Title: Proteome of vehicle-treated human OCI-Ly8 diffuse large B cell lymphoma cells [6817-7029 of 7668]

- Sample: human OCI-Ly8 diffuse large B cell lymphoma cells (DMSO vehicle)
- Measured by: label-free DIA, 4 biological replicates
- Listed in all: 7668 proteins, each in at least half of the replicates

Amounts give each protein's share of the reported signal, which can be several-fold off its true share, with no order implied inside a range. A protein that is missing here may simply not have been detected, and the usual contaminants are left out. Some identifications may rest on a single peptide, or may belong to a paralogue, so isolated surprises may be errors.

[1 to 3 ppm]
- ADIPOR1 [Q96A54]
- AFG1L [Q8WV93]
- ALMS1 [Q8TCU4]
- ANGEL2 [Q5VTE6]
- ANKRD16 [Q6P6B7]
- AP5S1 [Q9NUS5]
- APPBP2 [Q92624]
- ASXL2 [Q76L83]
- ATAT1 [Q5SQI0]
- ATF2 [P15336]
- ATXN7 [O15265]
- BCL6 [P41182]
- BEND4 [Q6ZU67]
- BPHL [Q86WA6]
- BTBD2 [Q9BX70]
- C19orf12 [Q9NSK7]
- C1orf43 [Q9BWL3]
- CAMSAP2 [Q08AD1]
- CAMSAP3 [Q9P1Y5]
- CCDC186 [Q7Z3E2]
- CCDC28B [Q9BUN5]
- CD27 [P26842]
- CDK17 [Q00537]
- CEMIP2 [Q9UHN6]
- CERK [Q8TCT0]
- CHD6 [Q8TD26]
- CHFR [Q96EP1]
- CHKB [Q9Y259]
- CISD3 [P0C7P0]
- COQ8B [Q96D53]
- CREBZF [Q9NS37]
- DNAJC16 [Q9Y2G8]
- DNMT3B [Q9UBC3]
- E2F6 [O75461]
- ELP5 [Q8TE02]
- ENDOD1 [O94919]
- EP400P1 [Q6ZTU2]
- EPC2 [Q52LR7]
- EPG5 [Q9HCE0]
- EXD2 [Q9NVH0]
- FADS3 [Q9Y5Q0]
- FAM98C [Q17RN3]
- FBXL15 [Q9H469]
- FGGY [Q96C11]
- FKBPL [Q9UIM3]
- GBA2 [Q9HCG7]
- GPC2 [Q8N158]
- H6PD [O95479]
- HELB [Q8NG08]
- HMGXB4 [Q9UGU5]
- HOMEZ [Q8IX15]
- IL21R [Q9HBE5]
- ITGA3 [P26006]
- KCTD17 [Q8N5Z5]
- KIF24 [Q5T7B8]
- LDB3 [O75112]
- LPCAT4 [Q643R3]
- LRRC41 [Q15345]
- MAN2B2 [Q9Y2E5]
- MBTPS1 [Q14703]
- MED13L [Q71F56]
- MOSPD1 [Q9UJG1]
- MSANTD2 [Q6P1R3]
- NAB2 [Q15742]
- NCBP2AS2 [Q69YL0]
- NCKAP5L [Q9HCH0]
- NDRG1 [Q92597]
- NEU3 [Q9UQ49]
- NFATC4 [Q14934]
- NUGGC [Q68CJ6]
- OGFOD2 [Q6N063]
- PACS2 [Q86VP3]
- PCGF5 [Q86SE9]
- PECR [Q9BY49]
- PHAF1 [Q9BSU1]
- PHC3 [Q8NDX5]
- PHF19 [Q5T6S3]
- PLEKHA8/PLEKHA8P1 [Q96JA3]
- PNKD [Q8N490]
- POTEKP/POTEE/POTEJ [Q9BYX7]
- PPDPF [Q9H3Y8]
- RANBP6 [O60518]
- RAP1GAP2 [Q684P5]
- RIGI [O95786]
- RITA1 [Q96K30]
- SEC14L2 [O76054]
- SELENOI [Q9C0D9]
- SENP2 [Q9HC62]
- SFXN5 [Q8TD22]
- SGMS1 [Q86VZ5]
- SGO1 [Q5FBB7]
- SHTN1 [A0MZ66]
- SIAH1 [Q8IUQ4]
- SINHCAF [Q9NP50]
- SIPA1L3 [O60292]
- SLC16A7 [O60669]
- SMIM20 [Q8N5G0]
- SNAPC2 [Q13487]
- SPATA2 [Q9UM82]
- SPNS1 [Q9H2V7]
- SUV39H2 [Q9H5I1]
- SZT2 [Q5T011]
- TAB3 [Q8N5C8]
- TAF1C [Q15572]
- TAF9B [Q9HBM6]
- TCF19 [Q9Y242]
- TLR2 [O60603]
- TMEM138 [Q9NPI0]
- TMEM237 [Q96Q45]
- TMEM68 [Q96MH6]
- TMSB4X [P62328]
- TNFRSF8 [P28908]
- TOMM40L [Q969M1]
- TP53I3 [Q53FA7]
- TPK1 [Q9H3S4]
- TRAF7 [Q6Q0C0]
- TRIM68 [Q6AZZ1]
- TROAP [Q12815]
- TTC12 [Q9H892]
- TUG1 [A0A6I8PU40]
- WRAP73 [Q9P2S5]
- ZBTB24 [O43167]
- ZDHHC6 [Q9H6R6]
- ZFYVE21 [Q9BQ24]

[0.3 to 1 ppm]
- ABAT [P80404]
- AGA [P20933]
- ALG12 [Q9BV10]
- ALG3 [Q92685]
- AP4B1 [Q9Y6B7]
- ATP23 [Q9Y6H3]
- ATP8A1 [Q9Y2Q0]
- ATXN1L [P0C7T5]
- ATXN7L3 [Q14CW9]
- BCAS3 [Q9H6U6]
- C1orf50 [Q9BV19]
- C6orf136 [Q5SQH8]
- CCDC106 [Q9BWC9]
- CCDC97 [Q96F63]
- CCNYL1 [Q8N7R7]
- CD99L2 [Q8TCZ2]
- CDKN1B [P46527]
- CEP104 [O60308]
- CMC2 [Q9NRP2]
- CPAP [Q9HC77]
- CTDSP1 [Q9GZU7]
- CTNNA2 [P26232]
- CTNND1 [O60716]
- DAPK3 [O43293]
- DCAF5 [Q96JK2]
- DCAF6 [Q58WW2]
- DNLZ [Q5SXM8]
- DPP7 [Q9UHL4]
- EBAG9 [O00559]
- EPDR1 [Q9UM22]
- FAM234A [Q9H0X4]
- FLCN [Q8NFG4]
- FOXM1 [Q08050]
- GFOD2 [Q3B7J2]
- GLIPR1 [P48060]
- GNPTAB [Q3T906]
- GPN3 [Q9UHW5]
- HDAC8 [Q9BY41]
- HEMK1 [Q9Y5R4]
- ICE1 [Q9Y2F5]
- IFFO1/IFFO2 [Q0D2I5]
- IFIT1 [P09914]
- IFNAR1 [P17181]
- IFT81 [Q8WYA0]
- KLHDC10 [Q6PID8]
- LHPP [Q9H008]
- LIN9 [Q5TKA1]
- MAP2 [P11137]
- MARCHF3 [Q86UD3]
- MBLAC1 [A4D2B0]
- METTL2A [Q96IZ6]
- MTBP [Q96DY7]
- MTMR8 [Q96EF0]
- N4BP2 [Q86UW6]
- NAGLU [P54802]
- ORAI1 [Q96D31]
- PFDN1 [O60925]
- PHLDB3 [Q6NSJ2]
- PHLPP1 [O60346]
- PMS2P11 [Q13670]
- PPP1R13L [Q8WUF5]
- PPP2R3B [Q9Y5P8]
- PRKD3 [O94806]
- RC3H2 [Q9HBD1]
- RIMS3 [Q9UJD0]
- RNFT1 [Q5M7Z0]
- SDHAF2 [Q9NX18]
- SELENOW [P63302]
- SIGIRR [Q6IA17]
- SIX4 [Q9UIU6]
- SLC17A5 [Q9NRA2]
- SLC38A10 [Q9HBR0]
- SMUG1 [Q53HV7]
- SNX11 [Q9Y5W9]
- SPIRE1 [Q08AE8]
- SPRING1 [Q9H741]
- TBC1D4 [O60343]
- TMEM100 [Q9NV29]
- TNRC18 [O15417]
- TPST2 [O60704]
- TTC9 [Q92623]
- TYW5 [A2RUC4]
- VPS13D [Q5THJ4]
- WBP1L [Q9NX94]
- YY1AP1 [Q9H869]
- ZHX3 [Q9H4I2]
- ZNF518B [Q9C0D4]
- ZNF646 [O15015]
- ZNHIT1 [O43257]